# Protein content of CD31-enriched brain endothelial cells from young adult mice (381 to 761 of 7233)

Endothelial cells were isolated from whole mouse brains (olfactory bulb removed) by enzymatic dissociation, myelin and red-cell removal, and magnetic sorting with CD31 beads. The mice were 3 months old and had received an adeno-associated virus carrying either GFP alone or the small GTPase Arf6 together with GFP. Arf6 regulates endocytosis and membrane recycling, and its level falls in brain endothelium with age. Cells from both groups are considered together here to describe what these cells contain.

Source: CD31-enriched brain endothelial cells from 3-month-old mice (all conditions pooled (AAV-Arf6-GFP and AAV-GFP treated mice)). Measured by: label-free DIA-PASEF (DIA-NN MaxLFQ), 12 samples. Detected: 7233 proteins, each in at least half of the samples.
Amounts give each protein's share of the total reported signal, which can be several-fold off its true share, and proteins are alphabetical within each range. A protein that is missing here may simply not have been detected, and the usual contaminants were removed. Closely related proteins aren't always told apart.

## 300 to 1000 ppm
Gene name	Accession	Name
Abcg2	Q7TMS5	Broad substrate specificity ATP-binding cassette transporter ABCG2
Abhd14b	Q8VCR7	Putative protein-lysine deacylase ABHD14B
Acadvl	P50544	Very long-chain specific acyl-CoA dehydrogenase, mitochondrial
Acot1/Acot2	O55137	Acyl-coenzyme A thioesterase 1
Acot2	Q9QYR9	Acyl-coenzyme A thioesterase 2, mitochondrial
Acot7	Q91V12	Cytosolic acyl coenzyme A thioester hydrolase
Actg2/Acta1	P63268	Actin, gamma-enteric smooth muscle
Actn1	Q7TPR4	Alpha-actinin-1
Actr2	P61161	Actin-related protein 2
Actr3	Q99JY9	Actin-related protein 3
Adh5	P28474	Alcohol dehydrogenase class-3
Ak3	Q9WTP7	GTP:AMP phosphotransferase AK3, mitochondrial
Akr1b1	P45376	Aldo-keto reductase family 1 member B1
Akr1b10	G5E895	Aldo-keto reductase family 1, member B10 (aldose reductase)
Aldh4a1	Q8CHT0	Delta-1-pyrroline-5-carboxylate dehydrogenase, mitochondrial
Aldh5a1	Q8BWF0	Succinate-semialdehyde dehydrogenase, mitochondrial
Aldoc	P05063	Fructose-bisphosphate aldolase C
Anxa2	P07356	Annexin A2
Ap1b1	O35643	AP-1 complex subunit beta-1
Ap2a1	P17426	AP-2 complex subunit alpha-1
Ap2b1	Q9DBG3	AP-2 complex subunit beta
Apoo	Q9DCZ4	MICOS complex subunit Mic26
Arl6ip5	Q8R5J9	PRA1 family protein 3
Atox1	O08997	Copper transport protein ATOX1
Atp1a2	Q6PIE5	Sodium/potassium-transporting ATPase subunit alpha-2
Atp1b2	P14231	Sodium/potassium-transporting ATPase subunit beta-2
Atp2b3	Q0VF55	Calcium-transporting ATPase
Atp5f1d	Q9D3D9	ATP synthase F(1) complex subunit delta, mitochondrial
Atp5pf	P97450	ATP synthase peripheral stalk subunit F6, mitochondrial
Atp6v1a	P50516	V-type proton ATPase catalytic subunit A
Atp6v1b2	P62814	V-type proton ATPase subunit B, brain isoform
Atp6v1h	Q8BVE3	V-type proton ATPase subunit H
Auh	Q9JLZ3	Methylglutaconyl-CoA hydratase, mitochondrial
Blmh	Q8R016	Bleomycin hydrolase
Cacybp	Q9CXW3	Calcyclin-binding protein
Cald1	E9QA15	Caldesmon 1
Calu	O35887	Calumenin
Cand1	Q6ZQ38	Cullin-associated NEDD8-dissociated protein 1
Capn2	O08529	Calpain-2 catalytic subunit
Capns1	O88456	Calpain small subunit 1
Capzb	P47757	F-actin-capping protein subunit beta
Cat	P24270	Catalase
Cct4	P80315	T-complex protein 1 subunit delta
Cds2	Q99L43	Phosphatidate cytidylyltransferase 2
Cept1	Q8BGS7	Choline/ethanolaminephosphotransferase 1
Clic4	Q9QYB1	Chloride intracellular channel protein 4
Cmpk1	Q9DBP5	UMP-CMP kinase
Cnn3	Q9DAW9	Calponin-3
CON246	CON246	
Copa	Q8CIE6	Coatomer subunit alpha
Csrp1	P97315	Cysteine and glycine-rich protein 1
Cyb5b	Q9CQX2	Cytochrome b5 type B
Dbt	P53395	Lipoamide acyltransferase component of branched-chain alpha-keto acid dehydrogenase complex, mitochondrial
Ddc	O88533	Aromatic-L-amino-acid decarboxylase
Ddx39a/Ddx39b	Q8VDW0	ATP-dependent RNA helicase DDX39A
Ddx3y/Ddx3x	Q62095	ATP-dependent RNA helicase DDX3Y
Decr1	Q9CQ62	2,4-dienoyl-CoA reductase [(3E)-enoyl-CoA-producing], mitochondrial
Dhx9	O70133	ATP-dependent RNA helicase A
Dnpep	Q9Z2W0	Aspartyl aminopeptidase
Dnttip2	Q8R2M2	Deoxynucleotidyltransferase terminal-interacting protein 2
Dpyd	Q8CHR6	Dihydropyrimidine dehydrogenase [NADP(+)]
Echs1	Q8BH95	Enoyl-CoA hydratase, mitochondrial
Eml2	Q7TNG5	Echinoderm microtubule-associated protein-like 2
Endod1	Q8C522	Endonuclease domain-containing 1 protein
Esd	Q9R0P3	S-formylglutathione hydrolase
Esyt1	Q3U7R1	Extended synaptotagmin-1
Etfdh	Q921G7	Electron transfer flavoprotein-ubiquinone oxidoreductase, mitochondrial
Fh	P97807	Fumarate hydratase, mitochondrial
Fis1	Q9CQ92	Mitochondrial fission 1 protein
Fkbp1a	P26883	Peptidyl-prolyl cis-trans isomerase FKBP1A
Fkbp4	P30416	Peptidyl-prolyl cis-trans isomerase FKBP4
Fus	P56959	RNA-binding protein FUS
Gcdh	Q60759	Glutaryl-CoA dehydrogenase, mitochondrial
Get3	O54984	ATPase GET3
Gfap	P03995	Glial fibrillary acidic protein
Gltp	Q9JL62	Glycolipid transfer protein
Glul	P15105	Glutamine synthetase
Gnai1/Gnai2/Gnai3	B2RSH2	Guanine nucleotide-binding protein G(i) subunit alpha-1
Gnao1	P18872	Guanine nucleotide-binding protein G(o) subunit alpha
Gnb2	P62880	Guanine nucleotide-binding protein G(I)/G(S)/G(T) subunit beta-2
Gpm6a	P35802	Neuronal membrane glycoprotein M6-a
Gpm6b	P35803	Neuronal membrane glycoprotein M6-b
Grn	P28798	Progranulin
H1-2	P15864	Histone H1.2
H2az1/H2az2	P0C0S6	Histone H2A.Z
Hacd3	Q8K2C9	Very-long-chain (3R)-3-hydroxyacyl-CoA dehydratase 3
Hdhd2	Q3UGR5	Haloacid dehalogenase-like hydrolase domain-containing protein 2
Hibadh	Q99L13	3-hydroxyisobutyrate dehydrogenase, mitochondrial
Hnrnpc	Q9Z204	Heterogeneous nuclear ribonucleoproteins C1/C2
Hnrnpd	Q60668	Heterogeneous nuclear ribonucleoprotein D0
Hnrnpl	Q8R081	Heterogeneous nuclear ribonucleoprotein L
Hp1bp3	Q3TEA8	Heterochromatin protein 1-binding protein 3
Hsd17b10	O08756	3-hydroxyacyl-CoA dehydrogenase type-2
Hspa4	Q61316	Heat shock 70 kDa protein 4
Hyou1	Q9JKR6	Hypoxia up-regulated protein 1
Ilk	O55222	Scaffold protein ILK
Immt	Q8CAQ8	MICOS complex subunit Mic60
Iqgap1	Q9JKF1	Ras GTPase-activating-like protein IQGAP1
Isg15	Q64339	Ubiquitin-like protein ISG15
Isoc2a	P85094	Isochorismatase domain-containing protein 2A
Ivd	Q9JHI5	Isovaleryl-CoA dehydrogenase, mitochondrial
Kcnj13	P86046	Inward rectifier potassium channel 13
Krt18	P05784	Keratin, type I cytoskeletal 18
Lamp1	P11438	Lysosome-associated membrane glycoprotein 1
Lamp2	P17047	Lysosome-associated membrane glycoprotein 2
Lap3	Q9CPY7	Cytosol aminopeptidase
Lasp1	Q61792	LIM and SH3 domain protein 1
Lgals1	P16045	Galectin-1
Lman1	Q9D0F3	Protein ERGIC-53
Lman2	Q9DBH5	Vesicular integral-membrane protein VIP36
Lratd2	D3YXJ5	LRAT domain-containing 1
Lrrc59	Q922Q8	Leucine-rich repeat-containing protein 59
Lta4h	P24527	Leukotriene A-4 hydrolase
M6pr	P24668	Cation-dependent mannose-6-phosphate receptor
Manf	Q9CXI5	Mesencephalic astrocyte-derived neurotrophic factor
Matr3	Q8K310	Matrin-3
Mmut	P16332	Methylmalonyl-CoA mutase, mitochondrial
Mpdu1	Q9R0Q9	Mannose-P-dolichol utilization defect 1 protein
Mthfd1	Q922D8	C-1-tetrahydrofolate synthase, cytoplasmic
Mtnd1	P03888	NADH-ubiquinone oxidoreductase chain 1
Myh11	O08638	Myosin-11
Myl12b/Myl9	Q3THE2	Myosin regulatory light chain 12B
Naxe	Q8K4Z3	NAD(P)H-hydrate epimerase
Ndrg1	Q62433	Protein NDRG1
Ndrg2	Q9QYG0	Protein NDRG2
Ndufa6	Q9CQZ5	NADH dehydrogenase [ubiquinone] 1 alpha subcomplex subunit 6
Ndufa9	Q9DC69	NADH dehydrogenase [ubiquinone] 1 alpha subcomplex subunit 9, mitochondrial
Ndufb1	P0DN34	NADH dehydrogenase [ubiquinone] 1 beta subcomplex subunit 1
Ndufb6	Q3UIU2	NADH dehydrogenase [ubiquinone] 1 beta subcomplex subunit 6
Ndufb9	Q9CQJ8	NADH dehydrogenase [ubiquinone] 1 beta subcomplex subunit 9
Ndufs4	Q9CXZ1	NADH dehydrogenase [ubiquinone] iron-sulfur protein 4, mitochondrial
Ndufs5	Q99LY9	NADH dehydrogenase [ubiquinone] iron-sulfur protein 5
Ndufv1	Q91YT0	NADH dehydrogenase [ubiquinone] flavoprotein 1, mitochondrial
Nherf1	P70441	Na(+)/H(+) exchange regulatory cofactor NHE-RF1
Nherf2	Q9JHL1	Na(+)/H(+) exchange regulatory cofactor NHE-RF2
Niban2	Q8R1F1	Protein Niban 2
Nipsnap2	O55126	Protein NipSnap homolog 2
Nono	Q99K48	Non-POU domain-containing octamer-binding protein
Npepps	Q11011	Puromycin-sensitive aminopeptidase
Nptn	P97300	Neuroplastin
Nsf	P46460	Vesicle-fusing ATPase
Oat	P29758	Ornithine aminotransferase, mitochondrial
Osbp	Q3B7Z2	Oxysterol-binding protein 1
Pabpc1	P29341	Polyadenylate-binding protein 1
Pcbp2	Q61990	Poly(rC)-binding protein 2
Pea15	Q62048	Astrocytic phosphoprotein PEA-15
Pepd	Q11136	Xaa-Pro dipeptidase
Pfkp	Q9WUA3	ATP-dependent 6-phosphofructokinase, platelet type
Pfn2	Q9JJV2	Profilin-2
Pgam1	Q9DBJ1	Phosphoglycerate mutase 1
Pgm2	Q7TSV4	Phosphopentomutase
Pnp	P23492	Purine nucleoside phosphorylase
Pon3	Q62087	Serum paraoxonase/lactonase 3
Por	P37040	NADPH--cytochrome P450 reductase
Ppid	Q9CR16	Peptidyl-prolyl cis-trans isomerase D
Ppp1cb	P62141	Serine/threonine-protein phosphatase PP1-beta catalytic subunit
Ppp2r1a	Q76MZ3	Serine/threonine-protein phosphatase 2A 65 kDa regulatory subunit A alpha isoform
Prkcsh	O08795	Glucosidase 2 subunit beta
Prps2	Q9CS42	Ribose-phosphate pyrophosphokinase 2
Psma1	Q9R1P4	Proteasome subunit alpha type-1
Psma3	O70435	Proteasome subunit alpha type-3
Psma6	Q9QUM9	Proteasome subunit alpha type-6
Psme3	P61290	Proteasome activator complex subunit 3
Pygb	Q8CI94	Glycogen phosphorylase, brain form
Qdpr	Q8BVI4	Dihydropteridine reductase
Rab14	Q91V41	Ras-related protein Rab-14
Rab18	P35293	Ras-related protein Rab-18
Rack1	P68040	Small ribosomal subunit protein RACK1
Rbm3	O89086	RNA-binding protein 3
Rdx	P26043	Radixin
Rhoc/Rhoa	Q62159	Rho-related GTP-binding protein RhoC
Rnh1	Q91VI7	Ribonuclease inhibitor
Rnpep	Q8VCT3	Aminopeptidase B
Rpl10a	P53026	Large ribosomal subunit protein uL1
Rpl11	Q9CXW4	Large ribosomal subunit protein uL5
Rpl13	P47963	Large ribosomal subunit protein eL13
Rpl13a	P19253	Large ribosomal subunit protein uL13
Rpl14	Q9CR57	Large ribosomal subunit protein eL14
Rpl18	P35980	Large ribosomal subunit protein eL18
Rpl27a	P14115	Large ribosomal subunit protein uL15
Rpl31	P62900	Large ribosomal subunit protein eL31
Rpn2	Q9DBG6	Dolichyl-diphosphooligosaccharide--protein glycosyltransferase subunit 2
Rps13	P62301	Small ribosomal subunit protein uS15
Rps18	P62270	Small ribosomal subunit protein uS13
Rps2	P25444	Small ribosomal subunit protein uS5
Rps28	P62858	Small ribosomal subunit protein eS28
Rps4x	P62702	Small ribosomal subunit protein eS4
Rps9	Q6ZWN5	Small ribosomal subunit protein uS4
Sacm1l	Q9EP69	Phosphatidylinositol-3-phosphatase SAC1
Samhd1	Q60710	Deoxynucleoside triphosphate triphosphohydrolase SAMHD1
Scp2	P32020	Sterol carrier protein 2
Sec22b	O08547	Vesicle-trafficking protein SEC22b
Selenbp1	P17563	Methanethiol oxidase
Septin7	O55131	Septin-7
Serpinb6	Q60854	Serpin B6
Sfxn3	Q91V61	Sideroflexin-3
Slc25a1	Q8JZU2	Tricarboxylate transport protein, mitochondrial
Slco1a4	Q9EP96	Solute carrier organic anion transporter family member 1A4
Snrpe	P62305	Small nuclear ribonucleoprotein E
Sntb2	Q61235	Beta-2-syntrophin
Spr	Q64105	Sepiapterin reductase
Srsf1	Q6PDM2	Serine/arginine-rich splicing factor 1
Ssr4	Q62186	Translocon-associated protein subunit delta
St13	Q99L47	Hsc70-interacting protein
Stk39	Q9Z1W9	STE20/SPS1-related proline-alanine-rich protein kinase
Stoml2	Q99JB2	Stomatin-like protein 2, mitochondrial
Stx1b	P61264	Syntaxin-1B
Stxbp1	O08599	Syntaxin-binding protein 1
SWISS-PROT:P00978	CON80	
SWISS-PROT:P02070	CON123	
SWISS-PROT:P02768-1	CON108	
SWISS-PROT:P02777	CON72	
Tapbpl	Q8VD31	Tapasin-related protein
Tardbp	Q921F2	TAR DNA-binding protein 43
Tcp1	P11983	T-complex protein 1 subunit alpha
Tecr	Q9CY27	Very-long-chain enoyl-CoA reductase
Tf	Q921I1	Serotransferrin
Tfrc	Q62351	Transferrin receptor protein 1
Tmed9	Q99KF1	Transmembrane emp24 domain-containing protein 9
Tmem109	Q3UBX0	Voltage-gated monoatomic cation channel TMEM109
Tmem33	Q9CR67	Transmembrane protein 33
Tmx1	Q8VBT0	Thioredoxin-related transmembrane protein 1
Tmx3	Q8BXZ1	Protein disulfide-isomerase TMX3
Tpm4	Q6IRU2	Tropomyosin alpha-4 chain
Tpp1	O89023	Tripeptidyl-peptidase 1
Tppp3	Q9CRB6	Tubulin polymerization-promoting protein family member 3
Tpt1	P63028	Translationally-controlled tumor protein
TREMBL:A2I7N3	CON61	
TREMBL:Q3SX28	CON90	
Txnl1	Q8CDN6	Thioredoxin-like protein 1
Uba1	Q02053	Ubiquitin-like modifier-activating enzyme 1
Ube2i	P63280	SUMO-conjugating enzyme UBC9
Ube2n	P61089	Ubiquitin-conjugating enzyme E2 N
Uqcrfs1	Q9CR68	Cytochrome b-c1 complex subunit Rieske, mitochondrial
Vapb	Q9QY76	Vesicle-associated membrane protein-associated protein B
Vps35	Q9EQH3	Vacuolar protein sorting-associated protein 35
Ywhag	P61982	14-3-3 protein gamma
Ywhaq	P68254	14-3-3 protein theta

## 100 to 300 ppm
Gene	Accession	Protein
Abcc4	E9Q236	ATP-binding cassette sub-family C member 4
Abhd12	Q99LR1	Lysophosphatidylserine lipase ABHD12
Acad9	Q8JZN5	Complex I assembly factor ACAD9, mitochondrial
Ace	P09470	Angiotensin-converting enzyme
Acot9	Q9R0X4	Acyl-coenzyme A thioesterase 9, mitochondrial
Acsf2	Q8VCW8	Medium-chain acyl-CoA ligase ACSF2, mitochondrial
Acss1	Q99NB1	Acetyl-coenzyme A synthetase 2-like, mitochondrial
Ak1	Q9R0Y5	Adenylate kinase isoenzyme 1
Akr1e2	Q9DCT1	1,5-anhydro-D-fructose reductase
Aldh9a1	Q9JLJ2	4-trimethylaminobutyraldehyde dehydrogenase
Anxa6	P14824	Annexin A6
Arcn1	Q5XJY5	Coatomer subunit delta
Arl1	P61211	ADP-ribosylation factor-like protein 1
Arpc2	Q9CVB6	Actin-related protein 2/3 complex subunit 2
Arpc5	Q9CPW4	Actin-related protein 2/3 complex subunit 5
Bcap31	Q61335	B-cell receptor-associated protein 31
Calm1/Calm2/Calm3	P0DP26	Calmodulin-1
Cct3	P80318	T-complex protein 1 subunit gamma
Cct6a	P80317	T-complex protein 1 subunit zeta
Cct8	P42932	T-complex protein 1 subunit theta
Cd2ap	Q9JLQ0	CD2-associated protein
Cd47	Q61735	Leukocyte surface antigen CD47
Chd4	Q6PDQ2	Chromodomain-helicase-DNA-binding protein 4
Clic1	Q9Z1Q5	Chloride intracellular channel protein 1
Cltb	Q6IRU5	Clathrin light chain B
Cnpy2	Q9QXT0	Protein canopy homolog 2
Comtd1	Q8BIG7	Catechol O-methyltransferase domain-containing protein 1
Copb1	Q9JIF7	Coatomer subunit beta
Cotl1	Q9CQI6	Coactosin-like protein
Cpne1	Q8C166	Copine-1
Csad	Q9DBE0	Cysteine sulfinic acid decarboxylase
Ctnnb1	Q02248	Catenin beta-1
Cyfip1	Q7TMB8	Cytoplasmic FMR1-interacting protein 1
Dars1	Q922B2	Aspartate--tRNA ligase, cytoplasmic
Ddx17	Q501J6	Probable ATP-dependent RNA helicase DDX17
Ddx39b	Q9Z1N5	Spliceosome RNA helicase Ddx39b
Ddx5	Q61656	Probable ATP-dependent RNA helicase DDX5
Dnajc3	Q91YW3	DnaJ homolog subfamily C member 3
Dynll1/Dynll2	P63168	Dynein light chain 1, cytoplasmic
Eif4a2	P10630	Eukaryotic initiation factor 4A-II
Eif4h	Q9WUK2	Eukaryotic translation initiation factor 4H
Emc1	Q8C7X2	ER membrane protein complex subunit 1
Erh	P84089	Enhancer of rudimentary homolog
Erp44	Q9D1Q6	Endoplasmic reticulum resident protein 44
Esyt2	Q3TZZ7	Extended synaptotagmin-2
Ewsr1	Q61545	RNA-binding protein EWS
Fermt2	Q8CIB5	Fermitin family homolog 2
Gatm	Q9D964	Glycine amidinotransferase, mitochondrial
Glod4	Q9CPV4	Glyoxalase domain-containing protein 4
Glrx3	Q9CQM9	Glutaredoxin-3
Gna11	P21278	Guanine nucleotide-binding protein subunit alpha-11
Gnb1	P62874	Guanine nucleotide-binding protein G(I)/G(S)/G(T) subunit beta-1
Gpx4	O70325	Phospholipid hydroperoxide glutathione peroxidase GPX4
Gstm5	P48774	Glutathione S-transferase Mu 5
H3-5/H3c1/H3c2/…	P02301	Histone H3.3C
Hibch	Q8QZS1	3-hydroxyisobutyryl-CoA hydrolase, mitochondrial
Hm13	Q9D8V0	Signal peptide peptidase
Hnrnpa0	Q9CX86	Heterogeneous nuclear ribonucleoprotein A0
Idh3b	Q91VA7	Isocitrate dehydrogenase
Impa1	O55023	Inositol monophosphatase 1
Itga3	Q62470	Integrin alpha-3
Itga6	Q61739	Integrin alpha-6
Kctd12	Q6WVG3	BTB/POZ domain-containing protein KCTD12
Kgd4	Q9CQX8	Alpha-ketoglutarate dehydrogenase component 4
Kif5b	Q61768	Kinesin-1 heavy chain
Kif5c/Kif5a/Kif5b	P28738	Kinesin heavy chain isoform 5C
Kpnb1	P70168	Importin subunit beta-1
Lcp1	Q61233	Plastin-2
Lonp1	Q8CGK3	Lon protease homolog, mitochondrial
Ly6c1	P0CW02	Lymphocyte antigen 6C1
Lyn	P25911	Tyrosine-protein kinase Lyn
Lypla1	P97823	Acyl-protein thioesterase 1
Map1lc3a/Map1lc3b	Q91VR7	Microtubule-associated protein 1 light chain 3 alpha
Mapk3	Q63844	Mitogen-activated protein kinase 3
Mlec	Q6ZQI3	Malectin
Mtatp8	P03930	ATP synthase F(0) complex subunit 8
Mtch1	Q791T5	Mitochondrial carrier homolog 1
Mtdh	Q80WJ7	Protein LYRIC
Nampt	Q99KQ4	Nicotinamide phosphoribosyltransferase
Ndufa12	Q7TMF3	NADH dehydrogenase [ubiquinone] 1 alpha subcomplex subunit 12
Ndufa2	Q9CQ75	NADH dehydrogenase [ubiquinone] 1 alpha subcomplex subunit 2
Ndufa7	Q9Z1P6	NADH dehydrogenase [ubiquinone] 1 alpha subcomplex subunit 7
Ndufab1	Q9CR21	Acyl carrier protein, mitochondrial
Ndufb4	Q9CQC7	NADH dehydrogenase [ubiquinone] 1 beta subcomplex subunit 4
Ndufb7	Q9CR61	NADH dehydrogenase [ubiquinone] 1 beta subcomplex subunit 7
Nme1	P15532	Nucleoside diphosphate kinase A
Nt5c	Q9JM14	5'(3')-deoxyribonucleotidase, cytosolic type
Nutf2	P61971	Nuclear transport factor 2
Ocln	Q61146	Occludin
Pcyox1	Q9CQF9	Prenylcysteine oxidase 1
Pfkm	P47857	ATP-dependent 6-phosphofructokinase, muscle type
Pgrmc2	Q80UU9	Membrane-associated progesterone receptor component 2
Pitpna	P53810	Phosphatidylinositol transfer protein alpha isoform
Plec	Q9QXS1	Plectin
Pon2	Q62086	Serum paraoxonase/arylesterase 2
Ppp2cb/Ppp2ca	P62715	Serine/threonine-protein phosphatase 2A catalytic subunit beta isoform
Ppt1	O88531	Palmitoyl-protein thioesterase 1
Psmc5	P62196	26S proteasome regulatory subunit 8
Ptges3	Q9R0Q7	Prostaglandin E synthase 3
Rab1a	P62821	Ras-related protein Rab-1A
Rab2a/Rab2b	P53994	Ras-related protein Rab-2A
Rab5c	P35278	Ras-related protein Rab-5C
Rasip1	Q3U0S6	Ras-interacting protein 1
Rbmx	Q9WV02	RNA-binding motif protein, X chromosome
Reep5	Q60870	Receptor expression-enhancing protein 5
Rpl38	Q9JJI8	Large ribosomal subunit protein eL38
Rpl9	P51410	Large ribosomal subunit protein uL6
Rps14	P62264	Small ribosomal subunit protein uS11
Rps25	P62852	Small ribosomal subunit protein eS25
Rras	P10833	Ras-related protein R-Ras
Rtn4	Q99P72	Reticulon-4
Sars1	P26638	Serine--tRNA ligase, cytoplasmic
Sec24c	G3X972	Sec24-related gene family, member C (S. cerevisiae)
Sfxn5	Q925N0	Sideroflexin-5
Sh3bgrl	Q9JJU8	Adapter Sh3bgrl
Slc16a1	P53986	Monocarboxylate transporter 1
Slc1a3	P56564	Excitatory amino acid transporter 1
Slc25a22	Q9D6M3	Mitochondrial glutamate carrier 1
Slc27a1	Q60714	Long-chain fatty acid transport protein 1
Slc44a1	Q6X893	Choline transporter-like protein 1
Slco1c1	Q9ERB5	Solute carrier organic anion transporter family member 1C1
Sorbs1	Q62417	Sorbin and SH3 domain-containing protein 1
Sqor	Q9R112	Sulfide:quinone oxidoreductase, mitochondrial
Ssb	P32067	Lupus La protein homolog
Stx12	Q9ER00	Syntaxin-12
Suclg2	Q9Z2I8	Succinate--CoA ligase [GDP-forming] subunit beta, mitochondrial
SWISS-PROT:Q2KIS7	CON124	
SWISS-PROT:Q3SZR3	CON64	
Syncrip	Q7TMK9	Heterogeneous nuclear ribonucleoprotein Q
Thy1	P01831	Thy-1 membrane glycoprotein
Tjp1	P39447	Tight junction protein 1
Tm9sf3	Q9ET30	Transmembrane 9 superfamily member 3
Tmem65	Q4VAE3	Transmembrane protein 65
Tmx2	Q9D710	Thioredoxin-related transmembrane protein 2
Tst	P52196	Thiosulfate sulfurtransferase
Ube2v1/Ube2v2	Q9CZY3	Ubiquitin-conjugating enzyme E2 variant 1
Uggt1	Q6P5E4	UDP-glucose:glycoprotein glucosyltransferase 1
Ugp2	Q91ZJ5	UTP--glucose-1-phosphate uridylyltransferase
Upf2	A2AT37	Regulator of nonsense transcripts 2
Vapa	Q9WV55	Vesicle-associated membrane protein-associated protein A
Vwa5a	Q99KC8	von Willebrand factor A domain-containing protein 5A
Xdh	Q00519	Xanthine dehydrogenase/oxidase
Ywhah	P68510	14-3-3 protein eta